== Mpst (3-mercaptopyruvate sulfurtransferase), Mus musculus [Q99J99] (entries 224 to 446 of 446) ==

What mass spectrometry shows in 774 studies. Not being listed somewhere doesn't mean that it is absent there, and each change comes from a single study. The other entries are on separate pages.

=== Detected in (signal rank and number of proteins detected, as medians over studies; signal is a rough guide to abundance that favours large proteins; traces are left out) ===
- aorta [no. 1900 of 4400 (3 studies, 700 to 2000)]
- CD8+ T cells [no. 2400 of 6700 (12 studies, middle half 1700 to 2700)]
- striatum [no. 2000 of 4900 (8 studies, middle half 1200 to 2500)]
- macrophages [no. 2200 of 5500 (2 studies, 1900 to 2500)]
- leukemia stem cells [no. 2300 of 6100 (2 studies, 1800 to 2800)]
- submandibular gland [no. 1800 of 3900 (1 study)]
- N9 microglia [no. 2400 of 6300 (1 study)]
- thymus [no. 2600 of 7800 (3 studies, 1100 to 2900)]
- jejunum [no. 2400 of 6700 (2 studies, 950 to 3900)]
- microglia [no. 2300 of 6000 (9 studies, middle half 1800 to 2600)]
- cancer-associated fibroblasts [no. 2300 of 5500 (1 study)]
- blastocyst [no. 2000 of 4400 (3 studies, 1600 to 2100)]
- intestine [no. 2700 of 7600 (3 studies, 1600 to 2700)]
- B16-F10 cells [no. 2600 of 7400 (1 study)]
- embryo head [no. 2600 of 7400 (1 study)]
- bone marrow-derived macrophages [no. 2400 of 6100 (9 studies, middle half 1700 to 2900)]
- IMG microglial cells [no. 2700 of 7700 (2 studies, 2600 to 2800)]
- pluripotent stem cells [no. 2600 of 7000 (1 study)]
- Hoxb8 progenitor cells [no. 2100 of 4800 (1 study)]
- MIN6 cells [no. 2800 of 8300 (1 study)]
- fibroblasts [no. 2500 of 6400 (2 studies, 2200 to 2700)]
- prostate [no. 1700 of 3100 (2 studies, 1700 to 1800)]
- pulmonary artery smooth muscle cells [no. 1500 of 2200 (1 study)]
- small intestine [no. 2400 of 6000 (2 studies, 1100 to 3800)]
- gonadal white adipocytes [no. 2700 of 7600 (1 study)]
- Pfa1 cells [no. 2000 of 4100 (1 study)]
- immortalized bone marrow-derived macrophages [no. 2200 of 4800 (4 studies, 1300 to 2800)]
- CGR8 cells [no. 2400 of 6000 (1 study)]
- dorsal root ganglion [no. 2800 of 7900 (3 studies, 2400 to 2800)]
- thoracic aorta [no. 2800 of 7900 (1 study)]
- embryonic stem cells [no. 2200 of 5000 (24 studies, middle half 2000 to 2800)]
- spinal cord stem cell cultures [no. 2200 of 4900 (1 study)]
- granulosa cells [no. 1800 of 3200 (1 study)]
- cortical cultures (Mus musculus with Human alphaherpesvirus 1) [no. 2000 of 4100 (1 study)]
- hippocampal CA pyramidal cell layer [no. 1900 of 3800 (1 study)]
- activated CD4+ T cells [no. 2200 of 4600 (2 studies, 1800 to 2600)]
- Th17 cells [no. 1800 of 3100 (1 study)]
- blood progenitor cells [no. 2900 of 8300 (1 study)]
- naive CD8+ T cells [no. 2200 of 4700 (2 studies, 1600 to 2800)]
- forebrain excitatory neurons [no. 2200 of 4700 (1 study)]
- embryonic fibroblasts [no. 2400 of 5300 (22 studies, middle half 1800 to 2900)]
- B16 cells [no. 2400 of 5600 (1 study)]
- pericytes [no. 2300 of 5000 (1 study)]
- LLC cells [no. 2400 of 5500 (1 study)]
- CLU177 cells [no. 2100 of 4100 (1 study)]
- 3T3-L1 adipocytes [no. 1800 of 3000 (1 study)]
- activated B cells [no. 2900 of 7800 (2 studies, 2600 to 3300)]
- bone marrow pro/pre-B cells [no. 2200 of 4200 (1 study)]
- peritoneal exudate cells [no. 2300 of 4700 (1 study)]
- Hoxb8-FL cells [no. 1700 of 2600 (1 study)]
- ventral tegmental area [no. 2000 of 3200 (1 study)]
- cortical astrocytes [no. 2800 of 6500 (1 study)]
- Hoxb8-derived neutrophils [no. 2200 of 3900 (1 study)]
- midbrain [no. 2500 of 5100 (1 study)]
- cytotoxic T cells [no. 2800 of 6600 (5 studies, 2400 to 3000)]
- glomeruli [no. 3500 of 9700 (1 study)]
- T cells [no. 2800 of 6100 (3 studies, 1100 to 2900)]
- spermatogonia [no. 3000 of 7300 (1 study)]
- Paneth cells (Mus musculus with Salmonella enterica) [no. 2400 of 4600 (1 study)]
- γδT17 cells [no. 2800 of 6100 (1 study)]
- blood basophils [no. 2200 of 3700 (1 study)]
- gastruloids [no. 2600 of 5000 (1 study)]
- saliva [no. 1900 of 2700 (1 study)]
- Paneth cells [no. 2500 of 4600 (1 study)]
- peripheral nerve [no. 2000 of 2900 (1 study)]
- pancreatic islets [no. 2900 of 5900 (5 studies, 1500 to 3700)]
- podocytes [no. 2800 of 5500 (2 studies, 2100 to 3400)]
- MutuDC cells [no. 3000 of 6400 (1 study)]
- muscle stem cells [no. 2900 of 5900 (2 studies, 1300 to 4400)]
- liver sinusoidal endothelial cells [no. 3000 of 6500 (1 study)]
- spinal cord neural stem cells [no. 2800 of 5400 (1 study)]
- peritoneal mast cells [no. 2700 of 4700 (1 study)]
- mammary xenograft tumor (Homo sapiens with Mus musculus) [no. 3500 of 8100 (1 study)]
- ML-1 cells [no. 3400 of 7000 (1 study)]
- round spermatids [no. 3400 of 5200 (1 study)]
- cardiac outflow tract [no. 3800 of 6200 (1 study)]
- E0771 cells [no. 3900 of 6000 (1 study)]
- lymph node T cells [no. 4300 of 7000 (1 study)]
- tenocytes [no. 4300 of 6200 (1 study)]
- hippocampal graft (Homo sapiens with Mus musculus) [no. 4800 of 7600 (1 study)]

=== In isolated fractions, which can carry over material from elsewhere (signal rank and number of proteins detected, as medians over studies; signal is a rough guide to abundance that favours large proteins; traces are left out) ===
- brown adipocytes, mitochondria [no. 180 of 3200 (1 study)]
- liver, extracellular vesicles [no. 120 of 1400 (1 study)]
- liver, nuclear extract [no. 320 of 6500 (1 study)]
- liver, mitochondria [no. 220 of 2000 (7 studies, 84 to 460)]
- skeletal muscle, mitochondria [no. 160 of 1000 (1 study)]
- liver, cytoplasm [no. 420 of 6600 (1 study)]
- kidney, mitochondria [no. 240 of 1600 (1 study)]
- dental epithelium, nucleus [no. 280 of 2000 (1 study)]
- triceps brachii muscle, soluble fraction [no. 180 of 720 (1 study)]
- cortical neuron soma, soma [no. 520 of 5800 (1 study)]
- heart, mitochondria [no. 340 of 2400 (2 studies, 320 to 370)]
- kidney tubular epithelial cells, mitochondria [no. 270 of 1400 (1 study)]
- kidney, nuclear extract [no. 630 of 7200 (1 study)]
- mesothelial cells, membranes [no. 650 of 6000 (1 study)]
- brain, synaptic vesicles [no. 500 of 3100 (1 study)]
- skeletal muscle, soluble fraction [no. 500 of 3100 (1 study)]
- brain, mitochondria [no. 440 of 2400 (3 studies, 350 to 560)]
- cortical neuron neurites, neurites [no. 610 of 4500 (1 study)]
- bone marrow, membranes [no. 940 of 8500 (1 study)]
- lung, extracellular vesicles [no. 610 of 3600 (1 study)]
- gastrocnemius muscle, soluble fraction [no. 740 of 4300 (1 study)]
- brown adipose tissue, mitochondria [no. 760 of 4300 (1 study)]
- kidney, extracted fraction [no. 580 of 2300 (1 study)]
- primary hepatocytes, insoluble fraction [no. 600 of 2200 (1 study)]
- cerebral cortex, synaptoneurosomes [no. 620 of 2300 (1 study)]
- frontal cortex, synaptosomes [no. 710 of 3000 (1 study)]
- brain, synaptoneurosomes [no. 850 of 4300 (1 study)]
- brain, membranes [no. 730 of 2800 (2 studies, 140 to 1300)]
- cerebral cortex, synaptosomes [no. 1100 of 6400 (2 studies, 820 to 1400)]
- liver, membranes [no. 820 of 3500 (1 study)]
- hippocampus, synaptosomes [no. 1000 of 4900 (4 studies, 550 to 1500)]
- inferior colliculus, synaptosome-enriched P2 fraction [no. 1000 of 4700 (1 study)]
- synaptosomes [no. 880 of 3000 (1 study)]
- prefrontal cortex, synaptic membranes [no. 900 of 3100 (1 study)]
- small intestinal epithelial cells, membranes [no. 1300 of 6400 (1 study)]
- C2C12 cells, cytoplasm [no. 1500 of 6900 (1 study)]
- MH-S cells, extracellular vesicles [no. 1200 of 4300 (1 study)]
- stem cells, chromatin [no. 1300 of 4300 (1 study)]
- bone marrow, cytoplasm [no. 2000 of 8000 (1 study)]
- brain microvessels, microvascular fragments [no. 2300 of 9100 (1 study)]

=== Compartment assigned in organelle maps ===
- mitochondrion [cortical neurons, liver, E14TG2a cells]

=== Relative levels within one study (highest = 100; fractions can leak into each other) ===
- liver 100, kidney 75, brain 37
- kidney 100, lung 14, thymus 10, spleen 7
- late 2-cell embryo 100, 4-cell embryo 99, late 1-cell embryo 88, 8-cell embryo 85, down to blastocyst 46
- BV-2 cells 100, microglia 61, cultured microglia 32
- liver 100, kidney 51, brain 33
- liver 100, skeletal muscle 95, kidney 94, large intestine 60, down to small intestine 17
- paw skin 100, dorsal spinal cord 66, sciatic nerve 57, dorsal root ganglion 42
- fractions of neural stem cells: cytosol 100, whole 86, nucleus 35
- fractions of 4T1 cells: blebbisomes 100, motile vesicles 46, 2800 g pellet 40, large extracellular vesicles 26, down to small extracellular vesicles 23

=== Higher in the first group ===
- rapamycin vs no rapamycin, both with anti-IgM + anti-CD40 + IL-4 [primary B cells from mouse lymph nodes, activated in culture]: 1.9-fold (n=3)
- quizartinib (24 h) vs untreated [mouse Ba/F3 cells expressing FLT3-ITD with the insertion in the tyrosine kinase domain]: 1.6-fold (n=4)
- mTOR inhibitor (5 days) vs normal E4.5 [single pre-implantation mouse embryos]: 1.6-fold (n=4)
- LAMP2A knockout vs wild type, both at room temperature [interscapular brown adipose tissue of mice]: 2.7-fold (n=4)
- germ-free vs conventional microbiota [cecum of adult female C57BL/6J mice]: 1.5-fold (n=7)
- CYLD-deficient vs wild-type, day 3 of reprogramming [mouse embryonic fibroblasts and early iPSC colonies during reprogramming with Yamanaka factors]: 1.7-fold (n=3)
- serum/LIF steady state vs 2iL ground state [mouse E14Tg2a embryonic stem cells]: 2.9-fold (n=3)
- 2iL to serum/LIF for 7 days vs 2iL [mouse E14Tg2a embryonic stem cells]: 2.3-fold (n=3)
- 4 weeks vs 1 week of age [kidney of C57BL/6J mice]: 1.5-fold (n=10)
- NPLC0393 vs no NPLC0393, both with CCl4 [liver of male C57BL/6 mice]: 1.5-fold (n=3)
- p62 T352A knock-in vs p62 wild type, both with hepatocyte Atg7 knockout [cytoplasmic fraction of livers from 3-month-old C57BL/6 mice]: 1.7-fold
- E15.5 vs E14 [neocortex lysate of CD-1 mice]: 1.5-fold (n=3)
- postnatal day 21 vs day 15 [oocytes isolated from mouse ovaries]: 1.7-fold (n=6)
- 24 h 2D culture of primary hepatocytes vs whole liver [primary hepatocytes isolated from liver of adult male C57BL/6NTac mice and 2D-cultured vs liver of adult male C57BL/6NTac mice]: 2.5-fold (n=8)
- Mov10l1 conditional knockout vs littermate control [testes of adult mice]: 2.3-fold (n=5)
- NHWD870 (4 mg/kg, 3 weeks) vs untreated [testis of six-week-old male C57 mice]: 1.3-fold (n=3)

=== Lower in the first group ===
- Lactobacillus reuteri lysate vs untreated, day 8 of differentiation [3T3-L1 adipocytes differentiated in culture]: 2.1-fold (n=4)
- activated vs naive [primary B cells from mouse lymph nodes]: 1.6-fold (n=3)
- LPS and IL-4 (24 h) vs naive [CD19+ B cells sorted from lymph nodes of adult C57BL/6 mice]: 1.6-fold (n=3)
- anti-IgM (40 h) vs naive [B cells purified from lymph nodes of adult C57BL/6 mice]: 1.6-fold (n=3)
- aged vs postnatal day 25 [brain of mice]: 3.5-fold (n=3)
- germline Ucp1 knockout vs wild type [brown adipose tissue of adult mice]: 1.4-fold (n=8)
- CD3/CD28 activation for 24 h vs non-stimulated, empty vector [primary CD4+ T cells from mice transduced with an empty vector]: 1.8-fold (n=4)
- CD3/CD28 activation for 48 h vs non-stimulated, empty vector [primary CD4+ T cells from mice transduced with an empty vector]: 2-fold (n=4)
- CD3/CD28 stimulation for 48 h vs not stimulated, Foxk1 knockout [CD8+ T cells from wild-type mice]: 1.8-fold (n=4)
- wild-type C. rodentium-attached cells (6 dpi) vs uninfected [EpCAM+ colonic epithelial cells sorted from distal colon of C57BL/6 mice]: 1.8-fold (n=3)
- CRM12 C. rodentium-attached cells (6 dpi) vs uninfected [EpCAM+ colonic epithelial cells sorted from distal colon of C57BL/6 mice]: 1.7-fold (n=3)
- 48 h of epiblast-like cell induction vs untreated [mouse embryonic stem cells (E14TG2a) differentiated towards epiblast-like cells]: 1.6-fold (n=4)
- 8 weeks high-fat diet vs 8 weeks regular chow [epididymal visceral white adipose tissue of mice]: 2.2-fold (n=5)
- 4 weeks high-fat diet then 4 weeks chow vs 8 weeks regular chow [epididymal visceral white adipose tissue of mice]: 1.9-fold (n=5)
- Bud23 knockout (Mck-Cre) vs Cre-negative littermate control [hearts of 26-day-old Bud23 fl/fl mice]: 1.8-fold (n=3)
- heterozygous Chchd10 mutant knock-in vs wild type [heart tissue of mice]: 1.3-fold (n=4)
- Polrmt knockout vs control [Percoll-purified mitochondria from hearts of mice]: 2.1-fold (n=9)
- Tfam knockout vs control [Percoll-purified mitochondria from hearts of mice]: 1.8-fold (n=2)
- Mterf4 knockout vs control [Percoll-purified mitochondria from hearts of mice]: 1.9-fold (n=4)
- Rbm20 P635L knock-in vs wild type [NP-40 soluble fraction of left ventricles of 14-17 week old mice]: 1.5-fold (n=6)
- Rbm20 R636Q knock-in vs wild type [NP-40 soluble fraction of left ventricles of 14-17 week old mice]: 1.5-fold (n=6)
- Nrf2 knockout vs wild type [hippocampus of mice]: 2.1-fold (n=6)
- Pam3CSK4 priming then transfected lipid IVa vs untreated [immortalized bone-marrow-derived macrophages from mice]: 2.1-fold (n=3)
- LPS (6 h) vs untreated [immortalized mouse macrophages (wild type)]: 1.8-fold (n=3)
- LPS (24 h) vs untreated [immortalized mouse macrophages (wild type)]: 1.7-fold (n=3)
- LPS (6 h) vs untreated, in MARCKS knockout cells [immortalized mouse macrophages with CRISPR MARCKS knockout]: 1.7-fold (n=3)
- LPS (24 h) vs untreated, in MARCKS knockout cells [immortalized mouse macrophages with CRISPR MARCKS knockout]: 1.9-fold (n=3)
- wild-type Citrobacter rodentium infection vs uninfected [intestinal epithelial cells isolated from the colon of mice]: 1.3-fold (n=2)
- unilateral ureteral obstruction vs sham operation [kidney of adult mice]: 5.6-fold (n=5)
- ethanol vs untreated, in Bbs4 knockout cells [mouse kidney medullary (KM) cells]: 3.8-fold (n=3)
- Slc33a1 knockout with empty vector vs Slc33a1 cDNA add-back [Slc33a1 knockout KPK mouse lung cancer cells]: 1.3-fold (n=3)
- Fbxl4 knockout vs wild type [liver of 1-year-old mice]: 1.5-fold (n=3)
- CCl4 vs olive oil control [liver of male C57BL/6 mice]: 1.4-fold (n=3)
- MYC-driven hepatocellular carcinoma (MYC on) vs normal liver (MYC off) [liver of LAP-tTA/tetO-MYC mice]: 3-fold (n=9)
- NRF1 knockout vs control [liver of adult C57BL/6 mice]: 5-fold (n=12)
- high-fat diet alternating with ketogenic diet vs high-fat diet alone [liver of adult male C57BL/6J mice]: 2-fold (n=2)
- hepatocyte Tsc1 knockout vs wild type [livers of adult female mice after 24 h fasting]: 1.3-fold (n=4)
- advanced NASH (fibrotic) vs normal [liver of mice]: 1.5-fold (n=8)
- hepatocyte-specific Atg7 knockout vs control [cytoplasmic fraction of livers from 3-month-old C57BL/6 mice]: 1.9-fold
- Ndufs4 knockout vs non-targeting control [allograft tumors of mouse melanoma cells grown in C57BL/6 mice]: 1.4-fold (n=4)
- 24 h activation with anti-CD3/CD28 vs resting, young mice [naive CD4+ T cells purified from spleens of mice]: 1.8-fold (n=3)
- valinomycin vs vehicle [mouse NIH-3T3 fibroblasts]: 1.7-fold (n=3)
- cycloheximide vs control [mouse NIH/3T3 fibroblasts]: 1.7-fold (n=4)
- treated vs untreated [proximal colon of mice]: 1.5-fold (n=8)
- Pkp2 conditional knockout vs control [right ventricle of mice]: 2.1-fold (n=5)
- 4 weeks vs 1 week of age [spleen of C57BL/6J mice]: 2.1-fold (n=10)
- 8 weeks vs 4 weeks of age [spleen of C57BL/6J mice]: 1.7-fold (n=10)
- Pax6+/- mutant vs Pax6+/+ control, basal tears [tears of adult female mice]: 2-fold (n=5)

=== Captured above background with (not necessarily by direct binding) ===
- β4-mCherry pull-down vs mCherry alone [anti-mCherry immunoprecipitates from lentivirally transduced primary cortical neurons of mouse embryos cultured in vitro]: quantified only in β4 bait (n=4)
- β17-mCherry pull-down vs mCherry alone [anti-mCherry immunoprecipitates from lentivirally transduced primary cortical neurons of mouse embryos cultured in vitro]: quantified only in β17 bait (n=4)
- β23-mCherry pull-down vs mCherry alone [anti-mCherry immunoprecipitates from lentivirally transduced primary cortical neurons of mouse embryos cultured in vitro]: quantified only in β23 bait (n=4)
- BMAL1 pull-down vs IgG, nucleoplasmic fraction at ZT8 [pull-downs from nucleoplasmic fractions of livers of wild-type mice vs pull-downs from pooled nucleoplasmic and nucleolar fractions of livers of wild-type mice]: 3.8-fold (n=4)
- BMAL1 pull-down vs IgG, nucleoplasmic fraction at ZT20 [pull-downs from nucleoplasmic fractions of livers of wild-type mice vs pull-downs from pooled nucleoplasmic and nucleolar fractions of livers of wild-type mice]: 5.7-fold (n=4)
- SSBP1 antibody vs PABPC1 antibody [antibody-guided proximity-labeling pull-downs from mouse RAW264.7 macrophage cells]: 3.1-fold (n=3)
- TurboID-TTP pull-down vs TurboID alone, both after epoxomicin for 4 h [streptavidin pull-downs of biotinylated proteins from mouse RAW264.7 macrophage cells expressing TurboID]: 2.8-fold (n=3)

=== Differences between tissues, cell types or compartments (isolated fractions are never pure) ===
- MoVes vs small EVs [extracellular vesicles from mouse 4T1 breast cancer cells]: 2.2-fold higher (n=3)
- MoVes vs large EVs [extracellular vesicles from mouse 4T1 breast cancer cells]: 1.5-fold higher (n=3)
- brain capillary fraction vs whole brain lysate [Mus musculus]: 2.5-fold lower (n=4)
- cerebellum vs hippocampus, males [Mus musculus synaptic membranes]: 2-fold higher (n=4)
- distal vs proximal colon epithelium [Mus musculus]: 5.8-fold lower (n=4)
- dorsal spinal cord vs dorsal root ganglia [Mus musculus]: 1.6-fold higher (n=6)
- heart vs skeletal muscle mitochondria, fed [Mus musculus mitochondria]: 7.7-fold lower (n=5)
- kidney vs brain [Mus musculus]: 2-fold higher (n=2)
- kidney vs brain [Mus musculus]: 1.5-fold higher (n=2)
- kidney vs liver, ZT4 [Mus musculus nuclear extract]: 2.1-fold lower (n=3)
- kidney vs liver, ZT10 [Mus musculus nuclear extract]: 2.5-fold lower (n=3)
- liver vs brain [Mus musculus]: 2.7-fold higher (n=2)
- liver vs brain [Mus musculus]: 3-fold higher (n=2)
- lung vs kidney [Mus musculus]: 7.9-fold lower (n=3)
- lung vs liver [Mus musculus membranes]: quantified only in Liver untreated (n=3)
- lung vs liver, ZT7 [Mus musculus nuclear extract]: 4.6-fold lower (n=3)
- lung vs liver, ZT10 [Mus musculus nuclear extract]: 19-fold lower (n=3)
- nucleus vs whole cell input [mouse neural stem cells]: 2.5-fold lower (n=4)
- nucleus vs cytosol [mouse neural stem cells]: 3-fold lower (n=4)
- podocytes vs endothelial cells [Mus musculus]: 1.7-fold lower (n=5)
- outer nuclear layer vs photoreceptor segments, in control mice [Mus musculus]: 2.6-fold higher (n=6)
- epithelial cell-enriched fraction vs whole jejunum tissue [Mus musculus]: 2-fold higher (n=9)